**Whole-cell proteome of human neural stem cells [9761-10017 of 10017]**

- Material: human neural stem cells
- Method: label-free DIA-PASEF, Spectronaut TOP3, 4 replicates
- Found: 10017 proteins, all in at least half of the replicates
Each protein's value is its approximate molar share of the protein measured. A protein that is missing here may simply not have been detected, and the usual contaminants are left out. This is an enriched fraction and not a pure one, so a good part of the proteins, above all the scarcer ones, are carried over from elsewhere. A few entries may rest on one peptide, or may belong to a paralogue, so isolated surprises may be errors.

gene	protein	share (ppm)	known location
ZNF728	Zinc finger protein 728	2.1	
ERCC6L2	DNA excision repair protein ERCC-6-like 2	2.1	nucleus and cytoplasm
SPOCK1	Testican-1	2.1	secreted and extracellular space
C2orf42	Uncharacterized protein C2orf42	2.1	
LIN52	Protein lin-52 homolog	2.1	
ELAPOR1	Endosome/lysosome-associated apoptosis and autophagy regulator 1	2.1	cell membrane and late endosome membrane
ZNF300	Zinc finger protein 300	2.1	nucleus
LONRF2	LON peptidase N-terminal domain and RING finger protein 2	2.1	
COX14	Cytochrome c oxidase assembly protein COX14	2.1	mitochondrion
TBC1D30	TBC1 domain family member 30	2.1	cell membrane
PARM1	Prostate androgen-regulated mucin-like protein 1	2.1	cell membrane and Golgi
ZNF235	Zinc finger protein 235	2.1	nucleus
TET2	Methylcytosine dioxygenase TET2	2.1	nucleus and chromosome
INIP	SOSS complex subunit C	2	nucleus
PAX7	Paired box protein Pax-7	2	nucleus
DCLRE1B	5' exonuclease Apollo	2	chromosome and telomere
ZNF711	Zinc finger protein 711	2	nucleus
ADGRB2	Adhesion G protein-coupled receptor B2	2	cell membrane and secreted
TFPI	Tissue factor pathway inhibitor	2	secreted and microsome membrane
RAB25	Ras-related protein Rab-25	2	cell membrane and cytoplasmic vesicle
TIGD5	Tigger transposable element-derived protein 5	2	nucleus
CALCRL	Calcitonin gene-related peptide type 1 receptor	2	cell membrane
EPN3	Epsin-3	2	cytoplasm and perinuclear region
ICOSLG	ICOS ligand	2	cell membrane
TUBD1	Tubulin delta chain	2	nucleus and cytoplasm
ZBTB46	Zinc finger and BTB domain-containing protein 46	2	nucleus
ZBTB8B	Zinc finger and BTB domain-containing protein 8B	2	nucleus
ZNF490	Zinc finger protein 490	2	nucleus
PODXL2	Podocalyxin-like protein 2	2	membrane
SLFN13	Schlafen family member 13	2	cytoplasm
ZNF469	Zinc finger protein 469	2	nucleus
ZFP41	Zinc finger protein 41 homolog	2	nucleus
DVL1	Segment polarity protein dishevelled homolog DVL-1	2	cell membrane and cytoplasm
ZNF888	Zinc finger protein 888	2	nucleus
SPINT1	Kunitz-type protease inhibitor 1	2	secreted and cytoplasm
ZNF236	Zinc finger protein 236	1.9	nucleus
ITGAX	Integrin alpha-X	1.9	membrane
TNFAIP3	Tumor necrosis factor alpha-induced protein 3	1.9	cytoplasm and nucleus
HSD11B1L	Hydroxysteroid 11-beta-dehydrogenase 1-like protein	1.9	secreted
NLRC5	Protein NLRC5	1.9	cytoplasm
COA6	Cytochrome c oxidase assembly factor 6 homolog	1.9	mitochondrion
PNMA8C	Paraneoplastic antigen-like protein 8C	1.9	
SULT4A1	Sulfotransferase 4A1	1.9	cytoplasm
PHACTR1	Phosphatase and actin regulator 1	1.9	cytoplasm and synapse
NOL4	Nucleolar protein 4	1.9	nucleus and nucleolus
POLM	DNA-directed DNA/RNA polymerase mu	1.9	nucleus
ERC2	ERC protein 2	1.9	cytoplasm and synapse
OLFM3	Noelin-3	1.9	secreted and synapse
PAG1	Phosphoprotein associated with glycosphingolipid-enriched microdomains 1	1.9	cell membrane
RIMS2	Regulating synaptic membrane exocytosis protein 2	1.9	cell membrane and synapse
ADPRM	Manganese-dependent ADP-ribose/CDP-alcohol diphosphatase	1.9	
GPATCH3	G patch domain-containing protein 3	1.9	nucleus and cytoplasm
TMCC2	Transmembrane and coiled-coil domains protein 2	1.9	endoplasmic reticulum
CCHCR1	Coiled-coil alpha-helical rod protein 1	1.9	cytoplasm and nucleus
PPP1R3E	Protein phosphatase 1 regulatory subunit 3E	1.9	
MYL12A	Myosin regulatory light chain 12A	1.8	
WSCD1	Sialate:O-sulfotransferase 1	1.8	Golgi
HRC	Sarcoplasmic reticulum histidine-rich calcium-binding protein	1.8	sarcoplasmic reticulum lumen
ADAM11	Disintegrin and metalloproteinase domain-containing protein 11	1.8	presynaptic cell membrane and perikaryon
CAPRIN2	Caprin-2	1.8	cytoplasm and mitochondrion
PPFIBP2	Liprin-beta-2	1.8	
SYN2	Synapsin-2	1.8	synapse
GUCY1A1	Guanylate cyclase soluble subunit alpha-1	1.8	cytoplasm
DCAF4	DDB1- and CUL4-associated factor 4	1.8	
PWWP2B	PWWP domain-containing protein 2B	1.8	
NAT8L	N-acetylaspartate synthetase	1.8	cytoplasm and microsome membrane
PLA2G12A	Group XIIA secretory phospholipase A2	1.8	secreted and cytoplasm
ANKRD33B	Ankyrin repeat domain-containing protein 33B	1.8	
ZNF112	Zinc finger protein 112	1.8	nucleus
KLHL14	Kelch-like protein 14	1.8	cytoplasm and cytosol
SLC25A42	Mitochondrial coenzyme A transporter SLC25A42	1.8	mitochondrion
FBLN2	Fibulin-2	1.7	secreted and extracellular space
SEL1L3	Protein sel-1 homolog 3	1.7	membrane
ZNF549	Zinc finger protein 549	1.7	nucleus
KLHL23	Kelch-like protein 23	1.7	
FBXW7	F-box/WD repeat-containing protein 7	1.7	nucleus and nucleoplasm
HIPK1	Homeodomain-interacting protein kinase 1	1.7	nucleus and cytoplasm
UMAD1	UBAP1-MVB12-associated (UMA)-domain containing protein 1	1.7	
DLGAP1	Disks large-associated protein 1	1.7	cell membrane and postsynaptic density
RHBDF2	Inactive rhomboid protein 2	1.7	endoplasmic reticulum and cell membrane
ZNF142	Zinc finger protein 142	1.7	nucleus
PRSS8	Prostasin	1.7	cell membrane and secreted
CARD10	Caspase recruitment domain-containing protein 10	1.7	cytoplasm
PHF13	PHD finger protein 13	1.7	nucleus and nucleoplasm
MEGF6	Multiple epidermal growth factor-like domains protein 6	1.7	secreted
SYDE2	Rho GTPase-activating protein SYDE2	1.7	
GRIN2C	Glutamate receptor ionotropic, NMDA 2C	1.7	cell membrane and postsynaptic cell membrane
ZNF555	Zinc finger protein 555	1.7	nucleus
BGN	Biglycan	1.6	secreted and extracellular space
DEDD	Death effector domain-containing protein	1.6	cytoplasm and nucleus
GAS2L1	GAS2-like protein 1	1.6	cytoplasm and cytoskeleton
ZC3H12C	Probable ribonuclease ZC3H12C	1.6	
PDGFC	Platelet-derived growth factor C	1.6	cytoplasm and cytosol
SERPINB8	Serpin B8	1.6	cytoplasm
ABHD18	Protein ABHD18	1.6	secreted
ERBB4	Receptor tyrosine-protein kinase erbB-4	1.6	cell membrane and nucleus
OLFML3	Olfactomedin-like protein 3	1.6	secreted
MLLT6	Protein AF-17	1.6	nucleus
GPRASP1	G-protein coupled receptor-associated sorting protein 1	1.6	cytoplasm
DYRK2	Dual specificity tyrosine-phosphorylation-regulated kinase 2	1.6	cytoplasm and nucleus
ZNF467	Zinc finger protein 467	1.6	nucleus
NEMP2	Nuclear envelope integral membrane protein 2	1.6	nucleus
SMOX	Spermine oxidase	1.6	cytoplasm and nucleus
RPS6KA5	Ribosomal protein S6 kinase alpha-5	1.6	nucleus and cytoplasm
LRRC17	Leucine-rich repeat-containing protein 17	1.6	secreted and extracellular space
TCF7	Transcription factor 7	1.6	nucleus
SLC41A1	Solute carrier family 41 member 1	1.6	cell membrane and basolateral cell membrane
TSBP1	Testis-expressed basic protein 1	1.6	membrane
MDM2	E3 ubiquitin-protein ligase Mdm2	1.6	nucleus and nucleoplasm
RNF6	E3 ubiquitin-protein ligase RNF6	1.6	nucleus and cytoplasm
STMN2	Stathmin-2	1.6	cytoplasm and perinuclear region
PLEKHA3	Pleckstrin homology domain-containing family A member 3	1.6	Golgi
PRRT2	Proline-rich transmembrane protein 2	1.6	cell membrane and presynaptic cell membrane
RIN3	Ras and Rab interactor 3	1.6	cytoplasm and cytoplasmic vesicle
MLH3	DNA mismatch repair protein Mlh3	1.5	nucleus
USP51	Ubiquitin carboxyl-terminal hydrolase 51	1.5	chromosome
ZNF837	Zinc finger protein 837	1.5	nucleus
SERPINB10	Serpin B10	1.5	nucleus and cytoplasm
RLBP1	Retinaldehyde-binding protein 1	1.5	cytoplasm
MEGF10	Multiple epidermal growth factor-like domains protein 10	1.5	cell membrane and cell projection
AMD1	S-adenosylmethionine decarboxylase proenzyme	1.5	
LAD1	Ladinin-1	1.5	secreted and extracellular space
AFF3	AF4/FMR2 family member 3	1.5	nucleus
PAX2	Paired box protein Pax-2	1.5	nucleus
LTBP3	Latent-transforming growth factor beta-binding protein 3	1.5	secreted and extracellular space
SCN9A	Sodium channel protein type 9 subunit alpha	1.5	cell membrane and cell projection
RUBCN	Run domain Beclin-1-interacting and cysteine-rich domain-containing protein	1.5	late endosome and lysosome
IVL	Involucrin	1.5	cytoplasm
CD44	CD44 antigen	1.5	cell membrane and cell projection
AMPD3	AMP deaminase 3	1.5	
KLHL2	Kelch-like protein 2	1.4	cytoplasm and cytoskeleton
STOML1	Stomatin-like protein 1	1.4	membrane and late endosome membrane
ATF7IP2	Activating transcription factor 7-interacting protein 2	1.4	nucleus
PRUNE2	Protein prune homolog 2	1.4	cytoplasm
USP27X	Ubiquitin carboxyl-terminal hydrolase 27	1.4	cytoplasm and cytosol
ZNF557	Zinc finger protein 557	1.4	nucleus
CACNB2	Voltage-dependent L-type calcium channel subunit beta-2	1.4	cell membrane and sarcolemma
ERVK-5	Endogenous retrovirus group K member 5 Gag polyprotein	1.4	cell membrane
NEK8	Serine/threonine-protein kinase Nek8	1.4	cytoplasm and cytoskeleton
ADAM23	Disintegrin and metalloproteinase domain-containing protein 23	1.4	cell membrane and secreted
ZC3H12A	Endoribonuclease ZC3H12A	1.4	nucleus and cytoplasm
ID2	DNA-binding protein inhibitor ID-2	1.4	cytoplasm and nucleus
HDAC10	Polyamine deacetylase HDAC10	1.4	cytoplasm and nucleus
GFRA1	GDNF family receptor alpha-1	1.4	cell membrane and Golgi
KIAA1549L	UPF0606 protein KIAA1549L	1.4	membrane
FAM168B	Myelin-associated neurite-outgrowth inhibitor	1.3	cytoplasm and perinuclear region
OLFML2B	Olfactomedin-like protein 2B	1.3	secreted
METRN	Meteorin	1.3	secreted
C1orf21	Uncharacterized protein C1orf21	1.3	
CDC42BPG	Serine/threonine-protein kinase MRCK gamma	1.3	cytoplasm
C14orf93	Uncharacterized protein C14orf93	1.3	secreted
THAP1	THAP domain-containing protein 1	1.3	nucleus and nucleoplasm
FST	Follistatin	1.3	secreted and nucleus
GRHL3	Grainyhead-like protein 3 homolog	1.3	nucleus
CRIP1	Cysteine-rich protein 1	1.2	
SLC19A2	Thiamine transporter 1	1.2	cell membrane
DENND1B	DENN domain-containing protein 1B	1.2	cytoplasm and cytosol
PRPH	Peripherin	1.2	cytoplasm and cytoskeleton
MITF	Microphthalmia-associated transcription factor	1.2	nucleus and cytoplasm
C11orf24	Uncharacterized protein C11orf24	1.2	cell membrane and Golgi
CLVS1	Clavesin-1	1.2	Golgi and cytoplasmic vesicle
ZNF816	Zinc finger protein 816	1.2	nucleus
GRB7	Growth factor receptor-bound protein 7	1.2	cytoplasm and cell junction
LMX1A	LIM homeobox transcription factor 1-alpha	1.2	nucleus
AK7	Adenylate kinase 7	1.2	cytoplasm and cytosol
BRD10	Uncharacterized bromodomain-containing protein 10	1.1	nucleus
CNKSR1	Connector enhancer of kinase suppressor of ras 1	1.1	cytoplasm and membrane
TMT1B	Thiol S-methyltransferase TMT1B	1.1	endoplasmic reticulum and lipid droplet
HSD11B2	11-beta-hydroxysteroid dehydrogenase type 2	1.1	microsome and endoplasmic reticulum
SH2D3C	SH2 domain-containing protein 3C	1.1	cytoplasm and cell membrane
ARID5B	AT-rich interactive domain-containing protein 5B	1.1	nucleus
TTC39B	Tetratricopeptide repeat protein 39B	1.1	
GCHFR	GTP cyclohydrolase 1 feedback regulatory protein	1.1	nucleus and cytoplasm
SLC45A4	Solute carrier family 45 member 4	1	membrane
EPHA3	Ephrin type-A receptor 3	1	cell membrane and secreted
SYNPO	Synaptopodin	1	cytoplasm and cytoskeleton
DENND6B	Protein DENND6B	1	recycling endosome and cytoplasm
DDR2	Discoidin domain-containing receptor 2	1	cell membrane
AMN1	Protein AMN1 homolog	1	
MTF1	Metal regulatory transcription factor 1	1	nucleus and cytoplasm
RASA4B	Ras GTPase-activating protein 4B	1	cytoplasm and cytosol
DNAAF4	Dynein axonemal assembly factor 4	1	nucleus and cytoplasm
MDGA2	MAM domain-containing glycosylphosphatidylinositol anchor protein 2	1	cell membrane
SSPOP	SCO-spondin	1	secreted and extracellular space
ZNF675	Zinc finger protein 675	0.99	nucleus
BTN2A3P	Putative butyrophilin subfamily 2 member A3	0.98	membrane
PHTF2	Protein PHTF2	0.98	membrane
JMJD4	2-oxoglutarate and iron-dependent oxygenase JMJD4	0.97	cytoplasm
PRELP	Prolargin	0.96	secreted and extracellular space
MBD6	Methyl-CpG-binding domain protein 6	0.96	nucleus and chromosome
MORC4	MORC family CW-type zinc finger protein 4	0.95	nucleus
SMIM13	Small integral membrane protein 13	0.95	membrane
ZNF500	Zinc finger protein 500	0.95	nucleus
ZKSCAN5	Zinc finger protein with KRAB and SCAN domains 5	0.94	nucleus
KY	Kyphoscoliosis peptidase	0.92	cytoplasm and cytoskeleton
A2ML1	Alpha-2-macroglobulin-like protein 1	0.92	secreted
CDK20	Cyclin-dependent kinase 20	0.92	nucleus and cytoplasm
DNAH12	Dynein axonemal heavy chain 12	0.91	cytoplasm and cytoskeleton
RBL2	Retinoblastoma-like protein 2	0.9	nucleus
ZNF653	Zinc finger protein 653	0.9	nucleus
ASB9	Ankyrin repeat and SOCS box protein 9	0.89	mitochondrion
ZBTB7B	Zinc finger and BTB domain-containing protein 7B	0.89	nucleus
FEZF2	Fez family zinc finger protein 2	0.89	nucleus
BNC2	Zinc finger protein basonuclin-2	0.88	nucleus
KCNMB4	Calcium-activated potassium channel subunit beta-4	0.87	membrane
RGS19	Regulator of G-protein signaling 19	0.85	membrane
RHOF	Rho-related GTP-binding protein RhoF	0.84	cell membrane and cytoplasm
FLVCR2	Choline/ethanolamine transporter FLVCR2	0.84	cell membrane and mitochondrion
HCN4	Potassium/sodium hyperpolarization-activated cyclic nucleotide-gated channel 4	0.84	cell membrane
PMS2P11	Putative postmeiotic segregation increased 2-like protein 11	0.81	
GMFG	Glia maturation factor gamma	0.79	
SYTL2	Synaptotagmin-like protein 2	0.79	cytoplasm and cell membrane
ZSCAN32	Zinc finger and SCAN domain-containing protein 32	0.78	nucleus
ST18	Suppression of tumorigenicity 18 protein	0.78	nucleus
VSTM2L	V-set and transmembrane domain-containing protein 2-like protein	0.76	
SUSD2	Sushi domain-containing protein 2	0.76	cell membrane
MYH2	Myosin-2	0.76	cytoplasm and myofibril
NFE2L1	Endoplasmic reticulum membrane sensor NFE2L1	0.75	endoplasmic reticulum and nucleus
NTN4	Netrin-4	0.74	secreted and extracellular space
ZNF682	Zinc finger protein 682	0.71	nucleus
ZNF275	Zinc finger protein 275	0.7	nucleus
CAMK2B	Calcium/calmodulin-dependent protein kinase type II subunit beta	0.69	cytoplasm and cytoskeleton
ZNF416	Zinc finger protein 416	0.68	nucleus
NMU	Neuromedin-U	0.67	secreted
FAM13C	Protein FAM13C	0.67	
SOX10	Transcription factor SOX-10	0.66	cytoplasm and nucleus
EZH1	Histone-lysine N-methyltransferase EZH1	0.65	nucleus
IQCC	IQ domain-containing protein C	0.65	
ZNF514	Zinc finger protein 514	0.65	nucleus
SLC2A14	Solute carrier family 2, facilitated glucose transporter member 14	0.62	cell membrane
TNFRSF1A	Tumor necrosis factor receptor superfamily member 1A	0.59	cell membrane and Golgi
KISS1R	KiSS-1 receptor	0.55	cell membrane
GDF7	Growth/differentiation factor 7	0.54	secreted
HSD17B14	L-fucose dehydrogenase	0.53	cytoplasm
RAB42	Ras-related protein Rab-42	0.52	membrane
RNF135	E3 ubiquitin-protein ligase RNF135	0.51	cytoplasm and stress granule
TBC1D8B	TBC1 domain family member 8B	0.49	cytoplasm and cytosol
TMEM132E	Transmembrane protein 132E	0.48	membrane
ZNF182	Zinc finger protein 182	0.47	nucleus
DRAXIN	Draxin	0.47	secreted
PMS2CL	Protein PMS2CL	0.45	
TAF9B	Transcription initiation factor TFIID subunit 9B	0.43	nucleus
ST6GAL2	Beta-galactoside alpha-2,6-sialyltransferase 2	0.42	Golgi
ZNF519	Zinc finger protein 519	0.4	nucleus
HIPK3	Homeodomain-interacting protein kinase 3	0.4	cytoplasm and nucleus
FAM83B	Protein FAM83B	0.39	cytoplasm and membrane
BBS10	BBSome complex assembly protein BBS10	0.39	cell projection and cilium
SLITRK6	SLIT and NTRK-like protein 6	0.39	cell membrane
CTF1	Cardiotrophin-1	0.37	secreted
EMILIN1	EMILIN-1	0.3	secreted and extracellular space
SHB	SH2 domain-containing adapter protein B	0.29	cytoplasm and cell membrane
GRM2	Metabotropic glutamate receptor 2	0.28	cell membrane and synapse
TNFRSF10C	Tumor necrosis factor receptor superfamily member 10C	0.27	cell membrane
ZNF879	Zinc finger protein 879	0.27	nucleus
ATP2B3	Plasma membrane calcium-transporting ATPase 3	0.26	cell membrane and presynaptic cell membrane
ZNF486	Zinc finger protein 486	0.18	nucleus
PCDHGB1	Protocadherin gamma-B1	0.096	cell membrane